## Whole-cell proteome of Achromobacter xylosoxidans Ax200 grown in monoculture [1-366 of 732]

Achromobacter xylosoxidans is a Gram-negative, flagellated bacterium increasingly isolated from the airways of people with cystic fibrosis. This sample is the cellular proteome of the clinical isolate Ax200 grown alone. It is the single-species reference for a study of competition with Pseudomonas aeruginosa.

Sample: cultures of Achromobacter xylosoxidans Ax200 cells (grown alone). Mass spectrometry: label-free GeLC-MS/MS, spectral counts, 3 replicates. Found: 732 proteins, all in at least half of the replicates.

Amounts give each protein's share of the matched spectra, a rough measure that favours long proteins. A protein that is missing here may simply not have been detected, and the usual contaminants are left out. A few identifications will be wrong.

gene or accession	protein name	share (%)
WP_006389209.1	porin	4
WP_024069397.1	chaperonin GroEL	3.1
WP_246892549.1	GTP-binding protein, partial	2.7
WP_020925809.1	DNA-directed RNA polymerase subunit beta'	1.9
WP_006389380.1	2-oxoglutarate dehydrogenase E1 component	1.6
WP_246892710.1	EF-Tu/IF-2/RF-3 family GTPase, partial	1.5
WP_107316065.1	molecular chaperone HtpG	1.4
WP_107316434.1	aconitate hydratase AcnA	1.3
WP_076468893.1	flagellin	1.1
WP_020927763.1	NADP-dependent isocitrate dehydrogenase	1.1
WP_006385522.1	alcohol dehydrogenase AdhP	1
WP_110059028.1	2-oxoglutarate dehydrogenase complex dihydrolipoyllysine-residue succinyltransferase	0.96
WP_006384410.1	azurin	0.95
WP_107315947.1	NADH-quinone oxidoreductase subunit NuoG	0.9
WP_020924625.1	RNA-binding transcriptional accessory protein Tex	0.87
WP_060720122.1	phosphoenolpyruvate synthase	0.85
WP_107316321.1	acetyl-CoA C-acetyltransferase	0.79
WP_006389750.1	ATP-dependent protease ATPase subunit HslU	0.78
WP_020924680.1	leucyl aminopeptidase	0.78
WP_026384515.1	amino acid aminotransferase	0.73
WP_053499436.1	translation initiation factor IF-2	0.72
WP_107316710.1	bifunctional glutamate N-acetyltransferase/amino-acid acetyltransferase ArgJ	0.68
WP_020926919.1	alanine--tRNA ligase	0.66
WP_107316817.1	Ldh family oxidoreductase	0.6
WP_006389678.1	PLP-dependent aminotransferase family protein	0.57
WP_107315625.1	glutamine-hydrolyzing GMP synthase	0.56
WP_107316340.1	acetylornithine transaminase	0.55
WP_107315954.1	Rne/Rng family ribonuclease	0.55
WP_246892564.1	IMP dehydrogenase	0.55
WP_049050832.1	DNA polymerase I	0.52
WP_054471739.1	trifunctional transcriptional regulator/proline dehydrogenase/L-glutamate gamma-semialdehyde dehydrogenase	0.5
WP_020927374.1	outer membrane protein assembly factor BamA	0.49
WP_006387677.1	aspartate kinase	0.49
WP_107315655.1	phosphoribosylformylglycinamidine synthase	0.48
WP_047992310.1	cytochrome c	0.47
WP_006388851.1	pyruvate kinase	0.47
WP_026383558.1	SurA N-terminal domain-containing protein	0.46
WP_107315683.1	lysine--tRNA ligase	0.46
WP_024068998.1	molybdopterin-dependent oxidoreductase	0.45
WP_246892406.1	HlyD family efflux transporter periplasmic adaptor subunit	0.45
WP_246892584.1	adenylosuccinate synthase	0.44
WP_107315986.1	phenylacetic acid degradation protein PaaN	0.44
WP_038503348.1	dihydrolipoyllysine-residue acetyltransferase	0.43
WP_107316487.1	acyl-CoA dehydrogenase	0.43
WP_006385299.1	D-amino acid dehydrogenase	0.42
WP_233436954.1	alpha-2-macroglobulin	0.42
WP_006388267.1	ADP-glyceromanno-heptose 6-epimerase	0.42
WP_024067752.1	preprotein translocase subunit SecA	0.41
WP_107316768.1	bifunctional aconitate hydratase 2/2-methylisocitrate dehydratase	0.41
WP_246892583.1	RNA polymerase sigma factor RpoD	0.41
WP_076468938.1	indolepyruvate ferredoxin oxidoreductase family protein	0.41
WP_054482398.1	M3 family metallopeptidase	0.41
WP_006388000.1	phenylalanine--tRNA ligase subunit beta	0.4
WP_053499500.1	polyphosphate kinase 2	0.4
WP_107316110.1	aminomethyl-transferring glycine dehydrogenase	0.39
WP_026384258.1	ribonucleoside triphosphate reductase	0.38
WP_006388994.1	bifunctional phosphoribosylaminoimidazolecarboxamide formyltransferase/IMP cyclohydrolase	0.37
WP_024070720.1	GTP-binding protein	0.37
WP_054449221.1	DNA topoisomerase IV subunit B	0.37
WP_070781826.1	dihydroxy-acid dehydratase	0.37
WP_024070425.1	SDR family oxidoreductase	0.36
WP_107315875.1	glycine--tRNA ligase subunit beta	0.36
WP_107316551.1	tetrathionate reductase subunit A	0.36
WP_054473803.1	Asp-tRNA(Asn)/Glu-tRNA(Gln) amidotransferase subunit GatA	0.36
WP_026382777.1	histidinol-phosphate transaminase	0.35
WP_107316350.1	leucine--tRNA ligase	0.35
WP_107315999.1	threonine synthase	0.35
WP_107315711.1	3-oxoadipyl-CoA thiolase	0.35
WP_020929012.1	cytochrome-c oxidase, cbb3-type subunit II	0.35
WP_020927330.1	methyl-accepting chemotaxis protein	0.34
WP_020928274.1	Hsp20/alpha crystallin family protein	0.34
WP_246892677.1	fumarate hydratase	0.34
WP_107315995.1	recombinase RecA	0.33
WP_054497993.1	Gfo/Idh/MocA family oxidoreductase	0.32
WP_006386589.1	Hsp20/alpha crystallin family protein	0.32
WP_058665706.1	glycine cleavage system aminomethyltransferase GcvT	0.31
WP_246892700.1	transcription termination factor NusA	0.3
WP_085941718.1	glutamine-hydrolyzing carbamoyl-phosphate synthase small subunit	0.3
WP_026384878.1	phosphoribosylamine--glycine ligase	0.3
WP_107315964.1	CoA transferase subunit A	0.3
WP_054498279.1	glutamate--tRNA ligase	0.29
WP_107316426.1	NAD-dependent succinate-semialdehyde dehydrogenase	0.28
WP_020925716.1	DNA topoisomerase III	0.28
WP_107316786.1	malate synthase G	0.28
WP_020927375.1	OmpH family outer membrane protein	0.27
WP_107315704.1	isoleucine--tRNA ligase	0.27
WP_107315914.1	serine--tRNA ligase	0.27
WP_020928080.1	cystathionine gamma-synthase family protein	0.27
WP_107316114.1	homogentisate 1,2-dioxygenase	0.26
WP_020924869.1	dihydrodipicolinate synthase family protein	0.26
WP_026383472.1	DNA topoisomerase IV subunit A	0.26
WP_233436978.1	BREX system P-loop protein BrxC	0.25
WP_024069991.1	beta-ketothiolase BktB	0.25
WP_054443159.1	pitrilysin family protein	0.25
WP_107316644.1	BBE domain-containing protein	0.25
WP_024070409.1	fumarylacetoacetase	0.24
WP_192888248.1	oxygen-independent coproporphyrinogen III oxidase	0.24
WP_107316248.1	c-type cytochrome	0.23
WP_246892641.1	DUF262 domain-containing protein	0.23
WP_054481770.1	alpha/beta fold hydrolase	0.23
WP_006388771.1	dihydroorotase	0.23
WP_053501352.1	acetate--CoA ligase	0.23
WP_246892442.1	chromosome segregation protein SMC	0.23
WP_054484958.1	acetyl-CoA hydrolase/transferase family protein	0.23
WP_006384017.1	2-hydroxyacid dehydrogenase	0.23
WP_054481236.1	YbhB/YbcL family Raf kinase inhibitor-like protein	0.23
WP_020924646.1	2-methylcitrate synthase	0.23
WP_006386771.1	uroporphyrinogen decarboxylase	0.22
WP_026382595.1	cell division protein ZipA C-terminal FtsZ-binding domain-containing protein	0.22
WP_104413973.1	multidrug efflux RND transporter periplasmic adaptor subunit AxyX	0.22
WP_024067605.1	TonB-dependent receptor	0.22
WP_006383965.1	ABC transporter substrate-binding protein	0.21
WP_246892419.1	chemotaxis protein CheA	0.21
WP_020925383.1	phosphoglycerate dehydrogenase	0.2
WP_006385627.1	D-xylose ABC transporter substrate-binding protein	0.2
WP_107316537.1	dihydrolipoyl dehydrogenase	0.2
WP_107316852.1	membrane protein insertase YidC	0.2
WP_107315527.1	cytochrome b/b6 domain-containing protein	0.2
WP_233436936.1	succinyl-diaminopimelate desuccinylase	0.2
WP_107316361.1	molybdate ABC transporter substrate-binding protein	0.2
WP_107316422.1	3-hydroxyacyl-CoA dehydrogenase/enoyl-CoA hydratase family protein	0.2
WP_107316296.1	glutamine--fructose-6-phosphate transaminase (isomerizing)	0.2
WP_054443669.1	SDR family oxidoreductase	0.2
WP_054505703.1	AglZ/HisF2 family acetamidino modification protein	0.2
WP_107316828.1	FtsH protease activity modulator HflK	0.19
WP_246892407.1	efflux transporter outer membrane subunit	0.19
WP_246892577.1	bifunctional UDP-N-acetylmuramoyl-L-alanyl-D-glutamate--2,6-diaminopimelate ligase MurE/UDP-N-acetylmuramoyl-tripeptide--D-alanyl-D-alanine ligase MurF	0.19
WP_006384286.1	glutathione-disulfide reductase	0.19
WP_020927002.1	chorismate synthase	0.19
WP_006387857.1	outer membrane protein assembly factor BamB	0.19
WP_006389931.1	response regulator	0.19
WP_076471989.1	gephyrin-like molybdotransferase Glp	0.19
WP_107316689.1	ABC transporter substrate-binding protein	0.19
WP_246892448.1	methyl-accepting chemotaxis protein	0.18
WP_107316028.1	carbonic anhydrase	0.18
WP_020927376.1	UDP-3-O-(3-hydroxymyristoyl)glucosamine N-acyltransferase	0.18
WP_054484670.1	23S rRNA pseudouridine(2605) synthase RluB	0.18
WP_246892576.1	DUF4148 domain-containing protein	0.18
WP_107316747.1	NADP-dependent malic enzyme	0.18
WP_006389822.1	GNAT family N-acetyltransferase	0.18
WP_054472866.1	tripartite tricarboxylate transporter substrate binding protein BugD	0.17
WP_153065803.1	formate dehydrogenase-N subunit alpha	0.17
WP_107316559.1	NAD(+) synthase	0.17
WP_054448104.1	isoaspartyl peptidase/L-asparaginase	0.17
WP_049054088.1	amidase	0.17
WP_107316578.1	23S rRNA (uracil(1939)-C(5))-methyltransferase RlmD	0.16
WP_107316089.1	Fe/S-dependent 2-methylisocitrate dehydratase AcnD	0.16
WP_246892452.1	DUF802 domain-containing protein	0.16
WP_020929086.1	3-hydroxyacyl-CoA dehydrogenase NAD-binding domain-containing protein	0.16
WP_020925850.1	saccharopine dehydrogenase C-terminal domain-containing protein	0.16
WP_246892433.1	hydantoinase B/oxoprolinase family protein	0.16
WP_107315965.1	aminopeptidase P family protein	0.16
WP_054485486.1	glyoxylate/hydroxypyruvate reductase A	0.15
WP_054471214.1	uroporphyrinogen-III C-methyltransferase	0.15
WP_020926210.1	signal recognition particle protein	0.15
WP_107315449.1	3-deoxy-7-phosphoheptulonate synthase	0.15
WP_049053731.1	DUF3053 domain-containing protein	0.15
WP_107315981.1	peroxiredoxin	0.15
WP_047992248.1	cyanophycin synthetase	0.15
WP_107316117.1	redox-regulated ATPase YchF	0.15
WP_054473202.1	MetQ/NlpA family ABC transporter substrate-binding protein	0.15
WP_107315919.1	3-hydroxybutyrate dehydrogenase	0.15
WP_107315906.1	DEAD/DEAH box helicase	0.15
WP_107316367.1	cytochrome c oxidase accessory protein CcoG	0.15
WP_047991895.1	DUF945 family protein	0.15
WP_053500629.1	peptidylprolyl isomerase	0.15
WP_038502693.1	MltA domain-containing protein	0.15
WP_054517258.1	protein translocase subunit SecD	0.15
WP_107315689.1	Fe-S protein assembly chaperone HscA	0.15
WP_054505699.1	UDP-N-acetylglucosamine 2-epimerase (non-hydrolyzing)	0.15
WP_102949840.1	D-alanyl-D-alanine carboxypeptidase family protein	0.15
WP_107315979.1	bifunctional aspartate transaminase/aspartate 4-decarboxylase	0.14
WP_107316815.1	FAD/FMN-binding oxidoreductase	0.14
WP_107316827.1	tetratricopeptide repeat protein	0.14
WP_246892437.1	alpha-hydroxy acid oxidase	0.14
WP_246892515.1	HsdR family type I site-specific deoxyribonuclease	0.14
WP_076469134.1	UvrD-helicase domain-containing protein	0.14
WP_076469712.1	LPS export ABC transporter ATP-binding protein	0.14
WP_020924756.1	multidrug efflux RND transporter outer membrane subunit OprZ	0.14
WP_047991922.1	cytochrome c	0.14
WP_020925270.1	carbohydrate kinase family protein	0.14
WP_107315855.1	UDP-N-acetylmuramoyl-L-alanine--D-glutamate ligase	0.14
WP_233437015.1	DNA mismatch repair protein MutS	0.14
WP_020927389.1	enoyl-CoA hydratase/isomerase family protein	0.13
WP_006386553.1	cysteine--tRNA ligase	0.13
WP_006386845.1	GntR family transcriptional regulator	0.13
WP_054438531.1	5-(carboxyamino)imidazole ribonucleotide synthase	0.13
WP_024068214.1	dienelactone hydrolase family protein	0.13
WP_104413893.1	phosphotransferase	0.13
WP_107316821.1	tartrate dehydrogenase	0.13
WP_054498435.1	ATP phosphoribosyltransferase regulatory subunit	0.13
WP_246892651.1	PhoH family protein, partial	0.13
WP_024068722.1	peptidoglycan DD-metalloendopeptidase family protein	0.13
WP_107316427.1	4-aminobutyrate--2-oxoglutarate transaminase	0.13
WP_038502736.1	TIM44-like domain-containing protein	0.13
WP_107316722.1	bifunctional demethylmenaquinone methyltransferase/2-methoxy-6-polyprenyl-1,4-benzoquinol methylase UbiE	0.13
WP_054505702.1	imidazole glycerol phosphate synthase subunit HisH	0.13
WP_321573602.1	N-acetyl sugar amidotransferase	0.13
WP_006387949.1	3-isopropylmalate dehydratase large subunit	0.13
WP_107315901.1	septum site-determining protein MinC	0.13
WP_107315618.1	FMN reductase	0.12
WP_107316315.1	DUF1840 domain-containing protein	0.12
WP_054447623.1	amidase	0.12
WP_054438508.1	DUF3141 domain-containing protein	0.12
WP_107316837.1	M48 family metallopeptidase	0.12
WP_054518312.1	RNB domain-containing ribonuclease	0.12
WP_202730387.1	DUF4148 domain-containing protein	0.12
WP_054505698.1	DegT/DnrJ/EryC1/StrS family aminotransferase	0.12
WP_053498758.1	1,2-phenylacetyl-CoA epoxidase subunit PaaE	0.12
WP_165601404.1	DUF4393 domain-containing protein	0.12
WP_024067749.1	UDP-N-acetylmuramate--L-alanine ligase	0.12
WP_006388197.1	porin	0.12
WP_049050987.1	N-formylglutamate amidohydrolase	0.12
WP_035181018.1		0.12
WP_020925963.1	NADP-specific glutamate dehydrogenase	0.12
WP_107315705.1	tripartite tricarboxylate transporter substrate binding protein	0.12
WP_047992649.1	16S rRNA (cytosine(1402)-N(4))-methyltransferase RsmH	0.12
WP_020926779.1	lipid A hydroxylase LpxO	0.12
WP_107316049.1	PglZ domain-containing protein	0.12
WP_054516003.1	ribosome-associated ATPase/putative transporter RbbA	0.11
WP_054485726.1	N-formylglutamate deformylase	0.11
WP_053499048.1	tRNA 2-thiouridine(34) synthase MnmA	0.11
WP_047991191.1	ornithine cyclodeaminase family protein	0.11
WP_107316813.1	30S ribosomal protein S12 methylthiotransferase RimO	0.11
WP_227740129.1	N-acetyl sugar amidotransferase	0.11
WP_246892559.1	FimV/HubP family polar landmark protein	0.11
WP_107315874.1	lactoylglutathione lyase	0.11
WP_053501228.1	class I SAM-dependent methyltransferase	0.11
WP_107316536.1	dihydrolipoamide acetyltransferase family protein	0.11
WP_054480486.1	twin-arginine translocation signal domain-containing protein	0.11
WP_107316000.1	aminopeptidase N	0.11
WP_006389037.1	4-hydroxy-tetrahydrodipicolinate reductase	0.11
WP_054448295.1	bifunctional 3,4-dihydroxy-2-butanone-4-phosphate synthase/GTP cyclohydrolase II	0.11
WP_020925995.1	methionyl-tRNA formyltransferase	0.1
WP_026385095.1	TssQ family T6SS-associated lipoprotein	0.1
WP_246892513.1	N-6 DNA methylase	0.1
WP_006386979.1	ABC transporter substrate-binding protein	0.1
WP_020925481.1	selenide, water dikinase SelD	0.1
WP_020927870.1	nitronate monooxygenase family protein	0.1
WP_054485575.1	diaminopimelate epimerase	0.1
WP_246892503.1	winged helix-turn-helix domain-containing protein	0.1
WP_026384808.1	CoA-acylating methylmalonate-semialdehyde dehydrogenase	0.1
WP_006388346.1	L-serine ammonia-lyase	0.1
WP_006388265.1	lipopolysaccharide assembly protein LapB	0.1
WP_006388595.1	ABC transporter substrate-binding protein	0.098
WP_107316125.1	AsmA family protein	0.097
WP_035181969.1	DnaJ C-terminal domain-containing protein	0.097
WP_006386403.1	exodeoxyribonuclease III	0.097
WP_026382704.1	riboflavin synthase	0.097
WP_192888197.1	anaerobic ribonucleoside-triphosphate reductase activating protein	0.097
WP_054440119.1	MBL fold metallo-hydrolase	0.097
WP_006389659.1	3-dehydroquinate synthase	0.094
WP_107316255.1	PDZ domain-containing protein	0.094
WP_107316667.1	gamma-glutamyltransferase family protein	0.091
WP_107316472.1	MerR family transcriptional regulator	0.091
WP_053499223.1	PhaM family polyhydroxyalkanoate granule multifunctional regulatory protein	0.09
WP_024068339.1	D-amino acid dehydrogenase	0.09
WP_006387814.1	bifunctional [glutamate--ammonia ligase]-adenylyl-L-tyrosine phosphorylase/[glutamate--ammonia-ligase] adenylyltransferase	0.09
WP_107316711.1	Nudix family hydrolase	0.09
WP_006386738.1	D-2-hydroxyacid dehydrogenase family protein	0.09
WP_107316879.1	amidase	0.09
WP_107315569.1	aldo/keto reductase	0.087
WP_107315951.1	phosphoserine phosphatase SerB	0.087
WP_107316767.1	thiopurine S-methyltransferase	0.087
WP_006386201.1	3-deoxy-8-phosphooctulonate synthase	0.087
WP_020927468.1	LLM class flavin-dependent oxidoreductase	0.087
WP_107315996.1	5-methyltetrahydropteroyltriglutamate--homocysteine S-methyltransferase	0.087
WP_006384038.1	glycosyltransferase family 4 protein	0.087
WP_246892444.1	I78 family peptidase inhibitor, partial	0.087
WP_054471809.1	GntR family transcriptional regulator	0.087
WP_070781250.1	cyanophycin synthetase	0.087
WP_006387944.1	response regulator transcription factor	0.087
WP_035183395.1	Nif3-like dinuclear metal center hexameric protein	0.087
WP_026385104.1	PhoH family protein	0.084
WP_060720806.1	formate dehydrogenase accessory protein FdhE	0.084
WP_006388298.1	phenylacetic acid degradation operon negative regulatory protein PaaX	0.084
WP_246892643.1	DNA cytosine methyltransferase	0.084
WP_020927413.1	PAS domain-containing methyl-accepting chemotaxis protein	0.084
WP_026384904.1	acetyl-CoA C-acyltransferase	0.081
WP_107316870.1	2-dehydropantoate 2-reductase	0.081
WP_053500533.1	cyclopropane fatty acyl phospholipid synthase	0.081
WP_107315992.1	sulfurtransferase	0.081
WP_107315910.1	glycosyltransferase family 9 protein	0.081
WP_049053665.1	thymidylate synthase	0.08
WP_233436979.1	BrxE family protein	0.08
WP_107316892.1	copper chaperone PCu(A)C	0.08
WP_107316048.1	BREX system Lon protease-like protein BrxL	0.08
WP_104414152.1	type I secretion system permease/ATPase	0.077
WP_054441188.1	histidinol-phosphate transaminase	0.077
WP_107316887.1	HIT family protein	0.077
WP_246892509.1	DNA polymerase III subunit gamma/tau	0.077
WP_054496872.1	ATP-binding cassette domain-containing protein	0.077
WP_246892650.1	porphobilinogen synthase	0.077
WP_107316020.1	amidohydrolase family protein	0.077
WP_006389517.1	alpha-hydroxy acid oxidase	0.074
WP_049055290.1	LPS assembly lipoprotein LptE	0.074
WP_054444351.1	metalloprotease PmbA	0.074
WP_054471749.1	dipeptidase PepE	0.074
WP_006387527.1	cytochrome-c oxidase, cbb3-type subunit I	0.074
WP_020925456.1	F0F1 ATP synthase subunit epsilon	0.071
WP_026384745.1	efflux RND transporter periplasmic adaptor subunit	0.071
WP_246892670.1	tRNA (N6-isopentenyl adenosine(37)-C2)-methylthiotransferase MiaB, partial	0.071
WP_006389823.1	polyphosphate:AMP phosphotransferase	0.07
WP_020926002.1	Trk system potassium transporter TrkA	0.07
WP_054506148.1	YbaK/EbsC family protein	0.07
WP_020928970.1	NAD(P)-dependent oxidoreductase	0.07
WP_024068664.1	TatD family hydrolase	0.07
WP_054480923.1	4-hydroxy-3-methylbut-2-enyl diphosphate reductase	0.07
WP_020924762.1	TetR/AcrR family transcriptional regulator	0.07
WP_047991035.1	methyl-accepting chemotaxis protein	0.07
WP_107315907.1	molybdopterin-binding protein	0.07
WP_020927312.1	AdeC/AdeK/OprM family multidrug efflux complex outer membrane factor	0.07
WP_054481920.1	ABC transporter substrate-binding protein	0.067
WP_107315844.1	RsmB/NOP family class I SAM-dependent RNA methyltransferase	0.067
WP_054446037.1	imidazole glycerol phosphate synthase subunit HisF	0.067
WP_107315971.1	class I poly(R)-hydroxyalkanoic acid synthase	0.067
WP_107315870.1	LPS-assembly protein LptD	0.067
WP_006388505.1	GNAT family N-acetyltransferase	0.067
WP_107316646.1	folate-binding protein YgfZ	0.067
WP_054482123.1	succinyldiaminopimelate transaminase	0.067
WP_020927311.1	efflux RND transporter permease subunit	0.067
WP_020924624.1	outer membrane protein assembly factor BamD	0.067
WP_153065805.1	hypothetical protein	0.067
WP_024070498.1	glutathione S-transferase	0.067
WP_054514205.1	BMP family protein	0.067
WP_054440595.1	YdcF family protein	0.064
WP_006385159.1	superoxide dismutase family protein	0.064
WP_107316257.1	DsbC family protein	0.064
WP_107316648.1	3-hydroxyisobutyrate dehydrogenase	0.064
WP_246892401.1	HAMP domain-containing sensor histidine kinase	0.063
WP_107316591.1	FAD-dependent oxidoreductase	0.063
WP_107316360.1	SPFH domain-containing protein	0.063
WP_054471993.1	peptidoglycan editing factor PgeF	0.061
WP_006383967.1	OsmC family protein	0.06
WP_020925316.1	ATP-binding protein	0.06
WP_107316185.1	trans-aconitate 2-methyltransferase	0.06
WP_006388737.1	tol-pal system protein YbgF	0.06
WP_107315945.1	ABC transporter substrate-binding protein	0.06
WP_246892581.1	LapD/MoxY N-terminal periplasmic domain-containing protein	0.06
WP_246892578.1	UDP-3-O-acyl-N-acetylglucosamine deacetylase	0.06
WP_107316307.1	trypsin-like peptidase domain-containing protein	0.06
WP_054505706.1	glycosyltransferase	0.06
WP_020926586.1	kynureninase	0.06
WP_054444196.1	SDR family oxidoreductase	0.06
WP_107316297.1	SCO family protein	0.06
WP_054517319.1	1-deoxy-D-xylulose-5-phosphate reductoisomerase	0.057
WP_006389007.1	zinc-finger domain-containing protein	0.057
WP_054446506.1	diaminopimelate decarboxylase	0.057
WP_107315547.1	aldo/keto reductase family oxidoreductase	0.057
WP_020927362.1	flagellar filament capping protein FliD	0.057
WP_107316052.1	ATP-binding domain-containing protein	0.057
WP_246892675.1	LD-carboxypeptidase	0.057
WP_020924876.1	replication-associated recombination protein A	0.057
WP_054484748.1	glutathione S-transferase N-terminal domain-containing protein	0.057
WP_026383024.1	PhzF family phenazine biosynthesis protein	0.057
WP_107316473.1	NIPSNAP family protein	0.057
WP_006384294.1	4-hydroxy-2-oxoheptanedioate aldolase	0.057
WP_020927368.1	bifunctional tetrahydrofolate synthase/dihydrofolate synthase	0.057
WP_081397405.1	polysaccharide pyruvyl transferase family protein	0.057
WP_054485408.1	NAD(P)-dependent oxidoreductase	0.054
WP_054517662.1	response regulator transcription factor	0.054
WP_006384542.1	dTMP kinase	0.054
WP_054518306.1	MetQ/NlpA family ABC transporter substrate-binding protein	0.054
WP_246892384.1	lytic murein transglycosylase	0.054
WP_054498274.1	isochorismatase family protein	0.054
WP_107315572.1	NYN domain-containing protein	0.054

An outer membrane porin and the chaperonin GroEL are the most abundant proteins. Central metabolism is prominent, with 2-oxoglutarate dehydrogenase, aconitase and isocitrate dehydrogenase near the top, and flagellin reflects the motile lifestyle of this species.